**myo1ea Osteoclast-stimulating factor 1, Danio rerio**

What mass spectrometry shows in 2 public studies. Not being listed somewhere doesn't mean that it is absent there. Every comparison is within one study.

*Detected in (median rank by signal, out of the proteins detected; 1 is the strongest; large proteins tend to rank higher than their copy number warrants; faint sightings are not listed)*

- ventricle; no. 3500 of 5000 (1 study)
- PAC2 cells; no. 4300 of 6400 (1 study)

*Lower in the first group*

- day 14 (stationary phase) vs day 8 (exponential phase) — zebrafish PAC2 embryonic cell line cultured cells — 1.5-fold (n=4)
- day 28 (late stationary phase) vs day 4 (early exponential phase) — zebrafish PAC2 embryonic cell line cultured cells — 2.2-fold (n=3)
- day 18 (early stationary phase) vs day 7 (mid-exponential phase) — zebrafish PAC2 embryonic cell line cultured cells — 2-fold (n=3)